## Saccharomyces cerevisiae POP2 Poly(A) ribonuclease POP2

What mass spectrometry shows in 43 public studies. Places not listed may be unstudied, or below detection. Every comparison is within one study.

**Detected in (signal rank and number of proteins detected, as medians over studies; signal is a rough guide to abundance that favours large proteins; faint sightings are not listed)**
cultured cells | no. 2000 of 3800 (39 studies, middle half 1700 to 2200)

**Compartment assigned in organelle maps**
cytosol | yeast cells

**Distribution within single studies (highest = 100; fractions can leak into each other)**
fractions of cultured cells: 12,000 g pellet 100, 6,000 g pellet 98, 24,000 g pellet 89, 78,000 g pellet 89, down to cytosol 42

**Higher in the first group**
8 mM DTT (2 h) vs untreated — whole-cell homogenate of Saccharomyces cerevisiae (strain SSY122) cells grown in SCD medium — 1.7-fold (n=3)

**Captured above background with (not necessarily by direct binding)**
Pab1-TAP pull-down vs total extract — TAP-tag purifications from Saccharomyces cerevisiae cells vs total protein extract of Saccharomyces cerevisiae cells — 6.6-fold (n=3)
Pat1-TAP pull-down vs total extract — TAP-tag purifications from Saccharomyces cerevisiae cells vs total protein extract of Saccharomyces cerevisiae cells — 13-fold (n=3)
Mcm4-GFP pull-down vs untagged control, both untreated — GFP-trap pull-downs from Saccharomyces cerevisiae W303 cells — 4.8-fold (n=4)

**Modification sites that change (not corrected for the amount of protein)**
S25 phosphorylation (P39008): nitrogen starvation vs exponential growth, wild type — Saccharomyces cerevisiae wild-type cells grown in synthetic dextrose complete medium — 1.8-fold lower (n=6)
S39 phosphorylation (P39008): 8 days of starvation vs exponential growth, both untreated — Saccharomyces cerevisiae cells grown in SD medium — 8.7-fold lower (n=3)
S39 phosphorylation (P39008): heat shock vs exponential growth, both untreated — Saccharomyces cerevisiae cells grown in SD medium — 2.8-fold lower (n=3)